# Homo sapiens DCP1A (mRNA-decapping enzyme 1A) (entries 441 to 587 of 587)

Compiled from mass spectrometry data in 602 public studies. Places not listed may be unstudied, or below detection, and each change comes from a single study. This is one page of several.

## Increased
- H2O2 (60 min) vs untreated, in chromatin fraction of human U2OS cells: quantified only in H2O2 60 min (n=4)
- TA shRNA knockdown vs wild type (10 days), in human WaGa Merkel cell carcinoma cells: 1.5× (n=3)

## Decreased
- NS1 G184R vs NS1 G184 virus (S103/I106 background), in human A549 cells: 1.5× (n=6)
- STBD1 siRNA knockdown vs control siRNA, in human clear cell renal cell carcinoma (ccRCC) cell line cells: 1.6× (n=3)
- doxycycline-induced EWSR1-ERG knockdown vs untreated, in human EW-3 Ewing sarcoma cells with doxycycline-inducible EWSR1-ERG shRNA: 2.9× (n=3)
- LYSET knockout vs wild type, in lysosomes purified from human HEK293T cells: 2.6× (n=3)
- HNF4A DNA-binding domain deletion vs wild type, at day 9, in hepatic progenitor cells (day 9 of differentiation) derived from human embryonic stem cells: 1.6× (n=4)
- venetoclax-azacitidine resistant subline vs parental, in human HL-60 acute myeloid leukemia cells: 1.6× (n=4)
- ATG12 knockout vs wild type, in day-12 induced neurons derived from human H9 embryonic stem cells: 1.3× (n=3)
- STARD7 shRNA knockdown vs control shRNA, in human MCF7 breast cancer cells: 1.7× (n=3)
- palbociclib (7 days) vs DMSO, in serum-containing medium, in human MDA-MB-231 breast cancer cells: 1.9× (n=2)
- palbociclib (7 days) vs DMSO, serum-free medium for the last 24 h, in human MDA-MB-231 breast cancer cells: 1.8× (n=3)
- radioresistant vs parental (radiosensitive), in human MDA-MB-231 triple-negative breast cancer cells: 2.8× (n=3)
- long-term zinc treatment vs untreated, in human PC-3 prostate cancer cells: 1.9× (n=3)
- day 3 vs day 0 of neuronal induction, 2D culture, in human ReNcell neural stem cells differentiated into neurons: 1.6× (n=2)
- day 8 vs day 0 of neuronal induction, 2D culture, in human ReNcell neural stem cells differentiated into neurons: 1.9× (n=2)
- day 18 vs day 0 of neuronal induction, 2D culture, in human ReNcell neural stem cells differentiated into neurons: 2.4× (n=2)
- day 18 vs day 0 of neuronal induction, 3D culture, in human ReNcell neural stem cells differentiated into neurons: 1.4× (n=2)
- FT671 vs DMSO, undifferentiated, in human SH-SY5Y neuroblastoma cells: 2× (n=3)
- MZ1-resistant vs parental, in human SUM159 breast cancer cells: 1.7× (n=4)
- PMA-differentiated M0 macrophages vs undifferentiated THP-1 monocytes, in PMA-differentiated human THP-1 macrophages vs human THP-1 cells: 1.6× (n=3)
- TBXT-inhibiting DARPin D4 vs control DARPin E3_5, both with non-targeting sgRNA, in human UM-Chor1 chordoma cells expressing Cas9: 1.5× (n=3)

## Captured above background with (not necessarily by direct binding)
- 3xFLAG-AMBRA1 pull-down vs 3xFLAG alone, both with pevonedistat, in anti-FLAG pull-downs from human BT-12 atypical teratoid rhabdoid tumor cells: 2× (n=5)
- XRN1 pull-down vs GFP pull-down, mock-infected, in immunoprecipitates from cultured human cells: quantified only in XRN1 mock (n=2)
- BirA-ADAR1 p150 vs BirA-GFP, both interferon alpha 2a treated, in BioID proximity-labeling pull-downs from human Flp-In T-REx 293 cells: quantified only in p150 IFN (n=3)
- RNA1.2 sense probe vs antisense probe, in lncRNA RAP-MS pull-downs from human foreskin fibroblasts lytically infected with HCMV Toledo: quantified only in RNA1.2 sense (n=2)
- RNA4.9 sense probe vs antisense probe, in lncRNA RAP-MS pull-downs from human foreskin fibroblasts lytically infected with HCMV Toledo: quantified only in RNA4.9 sense (n=2)
- TOM20-miniTurbo BioID vs CPT1A-miniTurbo BioID control, in streptavidin pull-downs of biotinylated proteins from human HCT116 cells expressing endogenous miniTurbo fusions: 3.3× (n=2)
- BirA*-FLAG-HDLBP induced (doxycycline) vs uninduced, both with biotin, in streptavidin pull-downs of biotinylated proteins from human HEK293 Flp-In T-REx cells carrying BirA*-FLAG-HDLBP: quantified only in HDLBP BioID (n=2)
- SH-SZT2 pull-down (starved) vs SH-GFP pull-down, in anti-Strep pull-downs from human HEK293 Flp-In T-REx cells inducibly expressing SH-tagged bait: quantified only in SZT2 starved (n=6)
- anti-ADAR1 IP vs IgG IP, in anti-ADAR1 pull-downs from human Flp-In T-REx 293 cells vs anti-IgG pull-downs from human Flp-In T-REx 293 cells: quantified only in ADAR1 IP (n=6)
- wild-type TTP-APEX2 pull-down vs GFP-APEX2 pull-down, in streptavidin pull-downs of APEX2-labelled proteins from human HEK293 cells expressing APEX2-fused constructs: 6.1× (n=3)
- HA-miniTurboID-DPP9 pull-down vs DPP9 knockout cells without bait, in streptavidin pull-downs of biotinylated proteins from human HEK293 DPP9 knockout Flp-In T-REx cells: quantified only in mTB-DPP9 bait (n=3)
- BirA*-LSD1 pull-down vs BirA*-NLS, in streptavidin pull-downs from human HEK293T cells transiently expressing BirA* fusion proteins: 3.7× (n=3)
- HDAC1-BirA* pull-down vs BirA*-NLS, in streptavidin pull-downs from human HEK293T cells transiently expressing BirA* fusion proteins: 2.8× (n=3)
- BirA*-CoREST1 pull-down vs BirA*-NLS, in streptavidin pull-downs from human HEK293T cells transiently expressing BirA* fusion proteins: 2.7× (n=3)
- BirA*-PHF21A pull-down vs BirA*-NLS, in streptavidin pull-downs from human HEK293T cells transiently expressing BirA* fusion proteins: 4.9× (n=3)
- APEX2-HspB2 with equimolar HspB3 vs APEX2-NLS control, in streptavidin pull-downs of biotinylated proteins from human HEK293T cells: quantified only in HspB2 + HspB3 equimolar (n=2)
- TRMT112-BirA* pull-down vs BirA* alone, in BioID streptavidin pull-downs from human HEK293T cells: 2.6× (n=5)
- TRMT112-BirA* pull-down vs eGFP-BirA*, in BioID streptavidin pull-downs from human HEK293T cells: 2.6× (n=5)
- wild-type TTP-APEX2 pull-down vs GFP-APEX2 control, in streptavidin pull-downs of APEX2-labelled proteins from doxycycline-induced human HEK293T cells expressing APEX2 fusion constructs: 4.4× (n=3)
- NUDT5-3xFlag pull-down vs untagged control pull-down, in anti-FLAG pull-downs from human HEK293T cells: 2.6× (n=3, technical repeats)
- NUDT5 Y74F-3xFlag pull-down vs untagged control pull-down, in anti-FLAG pull-downs from human HEK293T cells: 3.2× (n=3, technical repeats)
- EV RNA-tagged pull-down vs control, 1 h co-incubation, in RNA-binding protein pull-downs from human Jurkat T cells co-incubated with EVs from RBE cells: 2.7× (n=3)
- UltraID-MALT1 wild type vs UltraID-P2A-MALT1 control, in streptavidin pull-downs of biotin-labelled proteins from MALT1-knockout Jurkat cells reconstituted with UltraID constructs: 4.2× (n=3)
- G3BP1-APEX vs NES-APEX pull-down, both with DMSO and arsenate stress, in streptavidin pull-downs of APEX-biotinylated proteins from tetracycline-induced human U2OS cells under sodium arsenate stress: 2.6× (n=3)
- G3BP1-APEX vs NES-APEX pull-down, both with QUMA-1 and arsenate stress, in streptavidin pull-downs of APEX-biotinylated proteins from tetracycline-induced human U2OS cells under sodium arsenate stress: 2.7× (n=4)
- GFP-VPS4a pull-down vs GFP control pull-down, in anti-GFP pull-downs from human U2OS cells: quantified only in VPS4a bait (n=3)

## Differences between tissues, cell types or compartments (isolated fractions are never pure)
- microsomes vs cell lysate, in human HEK293T cells expressing cleavable epitope-tagged REEP5: 1.8× higher (n=3)
- microsomes vs cell lysate, in human HEK293T cells expressing cleavable epitope-tagged SEC61b: 1.9× higher (n=3)
- HepG2 cells vs PH5CH hepatocytes, in Homo sapiens: 1.7× higher (n=3)
- HT-29 cells vs iPSCs, in Homo sapiens: 1.8× higher (n=3)
- hiPS cells vs HEK293 cells, both carrying inducible KRAB-dCas9, in Homo sapiens: 4.1× lower (n=3)
- CD44-negative GLAST-negative oligodendrocyte-like cells vs CD44-positive GLAST-positive astrocyte-like cells, in sorted cells of the IDH1-mutant astrocytoma-derived line LGG275 after growth factor withdrawal: 1.9× higher (n=3)
- nucleus vs whole cell input, in human neural stem cells: 3× lower (n=4)
- nucleus vs cytosol, in human neural stem cells: 3.8× lower (n=4)
- PC3 vs 22RV1 cells, both vehicle controls in full medium, in Homo sapiens: 2.6× lower (n=2)
- RKO cells vs iPSCs, in Homo sapiens: 2.1× higher (n=3)

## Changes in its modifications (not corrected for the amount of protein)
- S142 phosphorylation (Q9NPI6): 10% serum (10 min) vs untreated, in human ML-1 cells: 1.8× lower (n=4)
- S180 phosphorylation (Q9NPI6): 30 min anti-IgM stimulation vs unstimulated, both with DMSO solvent, in human BL-2 Burkitt lymphoma cells: 1.6× higher (n=2)
- S226 phosphorylation (Q9NPI6): HBSS starvation (1 h) vs fed DMEM, in human A549 cells: 6.5× lower (n=6)
- S226 phosphorylation (Q9NPI6): 10% serum (10 min) vs untreated, in human cardiac myocytes (HCM) in culture: 2.2× higher (n=4)
- S226 phosphorylation (Q9NPI6): 10% serum (10 min) vs untreated, in human HepG2 cells: 1.6× higher (n=4)
- S226 phosphorylation (Q9NPI6): 10% serum (10 min) vs untreated, in human MIA PaCa-2 cells: 1.9× higher (n=4)
- S315 phosphorylation (Q9NPI6): 10% serum (10 min) vs untreated, in human cardiac myocytes (HCM) in culture: 2.5× higher (n=4)
- S315 phosphorylation (Q9NPI6): 10% serum (10 min) vs untreated, in human DLD-1 cells: 6.2× higher (n=4)
- S315 phosphorylation (Q9NPI6): 10% serum (10 min) vs untreated, in human HaCaT cells: 2.9× lower (n=4)
- S315 phosphorylation (Q9NPI6): SCF (8 min) vs untreated, in human skin-derived mast cells cultured from skin: 7.8× lower (n=3)
- S315 phosphorylation (Q9NPI6): SCF (30 min) vs untreated, in human skin-derived mast cells cultured from skin: 5.6× lower (n=3)
- S315 phosphorylation (Q9NPI6): SCF (8 min) vs untreated, in human skin-derived mast cells cultured from foreskin tissue: 7.8× lower (n=3)
- S315 phosphorylation (Q9NPI6): SCF (30 min) vs untreated, in human skin-derived mast cells cultured from foreskin tissue: 5.6× lower (n=3)
- S315 and/or S319 phosphorylation (Q9NPI6): CT45 siRNA vs control siRNA, untreated, in human 59M ovarian cancer cells: 2.2× lower (n=4)
- S315 and/or S319 phosphorylation (Q9NPI6): activation for 6 h vs unstimulated, in human Jurkat T cells: 2.8× higher (n=3)
- S319 phosphorylation (Q9NPI6): 10% serum (10 min) vs untreated, in human cardiac myocytes (HCM) in culture: 2.6× higher (n=4)
- S319 phosphorylation (Q9NPI6): 10% serum (10 min) vs untreated, in human DLD-1 cells: 5.6× higher (n=4)
- S319 phosphorylation (Q9NPI6): 10% serum (10 min) vs untreated, in human ML-1 cells: 1.8× lower (n=4)
- S353 phosphorylation (Q9NPI6): 10% serum (10 min) vs untreated, in human cardiac myocytes (HCM) in culture: 2.6× lower (n=4)
- S353 phosphorylation (Q9NPI6): 8 days vs 0 min of differentiation, in human pluripotent stem cells differentiating into cerebral organoids: 1.4× higher (n=4)
- S353 phosphorylation (Q9NPI6): lipid-tethered Siglec-9 glycopolypeptide vs vehicle, both with LPS for 5 min, in CMAS knockout THP-1 macrophages stimulated with LPS: 1.3× lower (n=3)
- S353 phosphorylation (Q9NPI6): 10 µM ALGERNON (72 h) vs untreated, in human U251 glioblastoma cells: 1.9× lower (n=4)
- S364 phosphorylation (Q9NPI6): 10% serum (10 min) vs untreated, in human HepG2 cells: 67× higher (n=4)
- S367 phosphorylation (Q9NPI6): 10% serum (10 min) vs untreated, in human ML-1 cells: 13× lower (n=4)
- S373 phosphorylation (Q9NPI6): 10% serum (10 min) vs untreated, in human HaCaT cells: 31× lower (n=4)
- S422 phosphorylation (Q9NPI6): 30 min anti-IgM stimulation vs unstimulated, both with DMSO solvent, in human BL-2 Burkitt lymphoma cells: 1.7× lower (n=2)
- S522 phosphorylation (Q9NPI6): CT45 siRNA vs control siRNA, untreated, in human 59M ovarian cancer cells: 1.7× higher (n=4)
- S522 phosphorylation (Q9NPI6): 10% serum (10 min) vs untreated, in human cardiac myocytes (HCM) in culture: 42× higher (n=4)
- S522 phosphorylation (Q9NPI6): monkeypox virus infection (12 h) vs mock, in human foreskin fibroblast HFF-1 cells: 3.1× higher (n=5)
- S522 phosphorylation (Q9NPI6): monkeypox virus infection (24 h) vs mock, in human foreskin fibroblast HFF-1 cells: 2.3× higher (n=5)
- S522 phosphorylation (Q9NPI6): activation for 6 h vs unstimulated, in human Jurkat T cells: 3.3× higher (n=3)
- S522 phosphorylation (Q9NPI6): 10% serum (10 min) vs untreated, in human ML-1 cells: 73× higher (n=4)
- S522 phosphorylation (Q9NPI6): DYRK1B-SFB overexpression (doxycycline, 36 h) vs DYRK1B control line, in human RPE1 epithelial cells: 1.6× lower (n=2)
- S523 phosphorylation (Q9NPI6): CT45 siRNA vs control siRNA, untreated, in human 59M ovarian cancer cells: 1.5× higher (n=4)
- S523 phosphorylation (Q9NPI6): 10% serum (10 min) vs untreated, in human cardiac myocytes (HCM) in culture: 3× lower (n=4)
- S523 phosphorylation (Q9NPI6): MRTX1257 (24 h) vs DMSO, in human NCI-H358 lung cancer cells: 1.3× higher (n=4)
- S523 phosphorylation (Q9NPI6): monkeypox virus infection (12 h) vs mock, in human foreskin fibroblast HFF-1 cells: 2.1× lower (n=5)
- S523 phosphorylation (Q9NPI6): cisplatin for 24 h vs untreated, V5 control cells, in human OVCAR5 ovarian cancer cells: 1.9× higher (n=4)
- S523 phosphorylation (Q9NPI6): cisplatin for 24 h vs untreated, V5-CT45 cells, in human OVCAR5 ovarian cancer cells: 1.7× higher (n=4)
- S523 phosphorylation (Q9NPI6): USP7 inhibitor (2 h) vs untreated, in human retinal pigment epithelial cells: 2.1× higher (n=3)
- S523 phosphorylation (Q9NPI6): USP7 inhibitor (4 h) vs untreated, in human retinal pigment epithelial cells: 2.5× higher (n=2)
- S523 phosphorylation (Q9NPI6): okadaic acid vs untreated, in human retinal pigment epithelial cells: 1.4× higher (n=3)
- S523 phosphorylation (Q9NPI6): SCF (30 min) vs untreated, in human skin-derived mast cells cultured from skin: 2.9× lower (n=3)
- S523 phosphorylation (Q9NPI6): SCF (30 min) vs untreated, in human skin-derived mast cells cultured from foreskin tissue: 2.9× lower (n=3)
- S523 phosphorylation (Q9NPI6): 8 days vs 0 min of differentiation, in human pluripotent stem cells differentiating into cerebral organoids: 1.3× higher (n=4)
- S523 phosphorylation (Q9NPI6): LB-100 (4 µM, 12 h) vs untreated, in human SW-480 colorectal adenocarcinoma cells: 2.1× lower (n=4)
- S523 phosphorylation (Q9NPI6): MRTX1257 (72 h) vs DMSO, in human SW837 colorectal cancer cells: 1.3× lower (n=4)
- S523 phosphorylation (Q9NPI6): 10 µM ALGERNON (72 h) vs untreated, in human U251 glioblastoma cells: 1.7× lower (n=4)
- S525 phosphorylation (Q9NPI6): CRP-XL (10 µg/ml, 5 min) vs resting, in washed blood platelets from healthy adult volunteers: 1.6× lower (n=5)
- S525 phosphorylation (Q9NPI6): 10% serum (10 min) vs untreated, in human cardiac myocytes (HCM) in culture: 2.1× lower (n=4)
- S525 phosphorylation (Q9NPI6): 10% serum (10 min) vs untreated, in human DLD-1 cells: 1.6× lower (n=4)
- S525 phosphorylation (Q9NPI6): 10% serum (10 min) vs untreated, in human ML-1 cells: 1.7× lower (n=4)
- S525 phosphorylation (Q9NPI6): USP7 inhibitor (2 h) vs untreated, in human retinal pigment epithelial cells: 1.6× higher (n=3)
- S525 phosphorylation (Q9NPI6): USP7 inhibitor (4 h) vs untreated, in human retinal pigment epithelial cells: 1.9× higher (n=2)
- S525 phosphorylation (Q9NPI6): DYRK1B-SFB overexpression (doxycycline, 36 h) vs DYRK1B control line, in human RPE1 epithelial cells: 1.6× higher (n=2)
- S525 phosphorylation (Q9NPI6): DYRK1A(WT)-SFB overexpression vs parental, in human RPE-1 retinal pigment epithelial cells: 1.6× higher (n=4)
- S525 phosphorylation (Q9NPI6): kinase-dead DYRK1A(K188R)-SFB vs wild-type DYRK1A-SFB overexpression, in human RPE-1 retinal pigment epithelial cells: 1.4× lower (n=4)
- S525 phosphorylation (Q9NPI6): differentiated adipocytes (solvent) vs preadipocytes, in differentiated human SGBS adipocytes at day 12 vs human SGBS preadipocytes: 5.4× lower (n=4)
- S525 phosphorylation (Q9NPI6): 4 days vs 0 min of differentiation, in human pluripotent stem cells differentiating into cerebral organoids: 1.4× higher (n=4)
- S525 phosphorylation (Q9NPI6): 8 days vs 0 min of differentiation, in human pluripotent stem cells differentiating into cerebral organoids: 1.8× higher (n=4)
- S525 phosphorylation (Q9NPI6): LB-100 (4 µM, 12 h) vs untreated, in human SW-480 colorectal adenocarcinoma cells: 2.6× lower (n=4)
- S525 phosphorylation (Q9NPI6): 10 µM ALGERNON (72 h) vs untreated, in human U251 glioblastoma cells: 2.1× lower (n=4)
- S539 phosphorylation (Q9NPI6): glucagon vs vehicle, in human hepatocellular carcinoma cells, phosphopeptide-enriched: quantified only in glucagon (n=4)
- S60 phosphorylation (Q9NPI6): DYRK1B-SFB overexpression (doxycycline, 36 h) vs DYRK1B control line, in human RPE1 epithelial cells: 2.2× higher (n=2)
- S62 phosphorylation (Q9NPI6): 8 days vs 0 min of differentiation, in human pluripotent stem cells differentiating into cerebral organoids: 1.6× higher (n=4)
- T401 phosphorylation (Q9NPI6): 30 min anti-IgM stimulation vs unstimulated, both with DMSO solvent, in human BL-2 Burkitt lymphoma cells: 2.1× lower (n=2)
- T401 phosphorylation (Q9NPI6): 10% serum (10 min) vs untreated, in human cardiac myocytes (HCM) in culture: 4.8× lower (n=4)
- T401 phosphorylation (Q9NPI6): MRTX1257 (24 h) vs DMSO, in human NCI-H358 lung cancer cells: 1.3× higher (n=4)
- T401 phosphorylation (Q9NPI6): 10% serum (10 min) vs untreated, in human ML-1 cells: 1.7× lower (n=4)
- T401 phosphorylation (Q9NPI6): 4 days vs 0 min of differentiation, in human pluripotent stem cells differentiating into cerebral organoids: 1.4× higher (n=4)
- T401 phosphorylation (Q9NPI6): 8 days vs 0 min of differentiation, in human pluripotent stem cells differentiating into cerebral organoids: 1.6× higher (n=4)
- T401 phosphorylation (Q9NPI6): DYRK1A knockdown (doxycycline 72 h) vs same cells without doxycycline, in human U251 glioblastoma cells carrying doxycycline-inducible shRNA: 1.9× lower (n=4)
- T409 phosphorylation (Q9NPI6): 30 min anti-IgM stimulation vs unstimulated, both with DMSO solvent, in human BL-2 Burkitt lymphoma cells: 1.4× lower (n=2)
- T409 phosphorylation (Q9NPI6): 8 days vs 0 min of differentiation, in human pluripotent stem cells differentiating into cerebral organoids: 1.5× higher (n=4)
- T430 phosphorylation (Q9NPI6): additional 10% serum (10 min) vs untreated, in human SU-DHL-4 cells: 36× higher (n=4)
- T528 phosphorylation (Q9NPI6): 30 min anti-IgM stimulation vs unstimulated, both with DMSO solvent, in human BL-2 Burkitt lymphoma cells: 1.4× higher (n=2)
- T531 phosphorylation (Q9NPI6): SARS-CoV-2 infection (24 h) vs mock, in human A549-ACE2 cells: 1.5× lower (n=3)
- T531 phosphorylation (Q9NPI6): 10% serum (10 min) vs untreated, in human cardiac myocytes (HCM) in culture: 3.4× lower (n=4)
- T531 phosphorylation (Q9NPI6): 10% serum (10 min) vs untreated, in human DLD-1 cells: 1.8× lower (n=4)
- T531 phosphorylation (Q9NPI6): MRTX1257 (72 h) vs DMSO, in human NCI-H358 lung cancer cells: 1.4× lower (n=4)
- T531 phosphorylation (Q9NPI6): 10% serum (10 min) vs untreated, in human HaCaT cells: 8.8× higher (n=4)
- T531 phosphorylation (Q9NPI6): Salmonella infection (30 min) vs uninfected, in human HCT116 cells: 2× lower (n=3)
- T531 phosphorylation (Q9NPI6): Salmonella infection for 2 h vs 30 min, in human HCT116 cells: 1.8× higher (n=3)
- T531 phosphorylation (Q9NPI6): 14H SGK inhibitor vs DMSO, both with IGF1, in human HEK293 cells: 1.6× lower (n=3)
- T531 phosphorylation (Q9NPI6): monkeypox virus infection (12 h) vs mock, in human foreskin fibroblast HFF-1 cells: 1.8× lower (n=5)
- T531 phosphorylation (Q9NPI6): cisplatin for 24 h vs untreated, V5 control cells, in human OVCAR5 ovarian cancer cells: 2.2× higher (n=4)
- T531 phosphorylation (Q9NPI6): cisplatin for 24 h vs untreated, V5-CT45 cells, in human OVCAR5 ovarian cancer cells: 2.9× higher (n=4)
- T531 phosphorylation (Q9NPI6): DYRK1B-SFB overexpression (doxycycline, 36 h) vs DYRK1B control line, in human RPE1 epithelial cells: 1.6× lower (n=2)
- Y310 phosphorylation (Q9NPI6): 10% serum (10 min) vs untreated, in human HepG2 cells: 2.6× higher (n=4)